**2-Hydroxy-3-methylvaleric acid**

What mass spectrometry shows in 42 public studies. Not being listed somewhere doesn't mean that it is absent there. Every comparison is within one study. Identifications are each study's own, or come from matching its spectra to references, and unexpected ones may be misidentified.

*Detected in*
blood plasma (Homo sapiens)  12 studies
blood serum (Mus musculus)  6 studies
blood plasma (Mus musculus)  4 studies
blood serum (Homo sapiens)  3 studies
cecal contents (Mus musculus)  3 studies
skeletal muscle (Bos taurus)  2 studies
feces (Homo sapiens)  2 studies
urine (Homo sapiens)  2 studies
edible part (Cicer arietinum)  1 study
edible part (Glycine max)  1 study
blood serum (Homo sapiens with Plasmodium falciparum)  1 study
feces (Homo sapiens with microbial community)  1 study
cerebrospinal fluid (Homo sapiens)  1 study
IMR-90 cells (Homo sapiens)  1 study
edible part (Lactuca sativa)  1 study
cecal contents (Mus musculus with Clostridioides difficile)  1 study
lung (Mus musculus)  1 study
feces (Mus musculus)  1 study
blood plasma (Mus musculus with Plasmodium chabaudi)  1 study
cecum (Mus musculus with Escherichia coli)  1 study
cecum (Mus musculus)  1 study
colon mucosa (Mus musculus)  1 study
stomach contents (Mus musculus)  1 study
colon contents (Mus musculus)  1 study
gastrocnemius muscle (Mus musculus)  1 study
edible part (Musa acuminata)  1 study
edible part (Olea europaea)  1 study
rumen fluid (Ovis aries)  1 study
edible part (Phaseolus vulgaris)  1 study
fruit (Phoenix dactylifera)  1 study
blood plasma (Rattus norvegicus)  1 study
edible part (Zea mays)  1 study
feces (microbial community with Homo sapiens)  1 study

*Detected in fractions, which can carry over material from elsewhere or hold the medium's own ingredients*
HL-1 cells, culture medium (Mus musculus)  1 study

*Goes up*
mdx vs wild type, both without stress — blood plasma of adult male C57BL/10 wild-type and mdx mice — 2.2× (n=8)
mdx vs wild type, both after scruff stress — blood plasma of adult male C57BL/10 wild-type and mdx mice — 1.7× (n=8)
antibiotic cocktail vs normal drinking water, both exposed to air — serum of adult male C57BL/6J mice — 3× (n=7)
8% hypoxia for 2 days vs normoxia — serum of mice — 6.4× (n=8)
STZ plus high-fat diet (STAM) vs control at 7 weeks of age — serum of male C57BL/6 STAM-model mice at 7 weeks of age — 3.3× (n=5)
restraint stress (collected immediately) vs naive — caecal contents of adult male colonized germ-free C57BL/6J mice — 2× (n=7)
KPC tumor-bearing vs saline control, aged mice — gastrocnemius muscle of aged (78-week-old) male mice — 3.2× (n=5)
KPC tumor-bearing vs saline control, young mice — gastrocnemius muscle of young (8-week-old) male mice — 3.6× (n=5)
antibiotics vs control water, both in air — lung tissue of adult male C57BL/6J mice — 4.1× (n=7)

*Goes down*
30 h after C. difficile challenge vs before challenge — cecal content of cefoperazone-treated adult C57BL/6 mice — 4.8× (n=7)
restraint stress (collected 45 min later) vs naive — caecal contents of adult male conventional C57BL/6J mice — 1.9× (n=7)
week 4 vs week 1 after diagnosis — stool of people with primary Clostridioides difficile infection — 5.5× (n=36)
6 h stretch vs no stretch, MuRF1 shRNA — culture medium of HL-1 atrial cardiomyocyte cells transduced with MuRF1 shRNA adenovirus — 1.8× (n=6)
ozone vs air, both on antibiotic water — lung tissue of adult male C57BL/6J mice — 2.3× (n=7)
SC144 vs vehicle, both in monocrotaline rats — right ventricular free wall of adult male rats — 2.2× (n=10)
pasture-finished vs grain-finished — cooked pectoralis profundus muscle of Black Angus cattle — 2.1× (n=18)
amoxicillin vs vehicle — luminal contents of the stomach of C57BL/6 mice — 6.4× (n=6)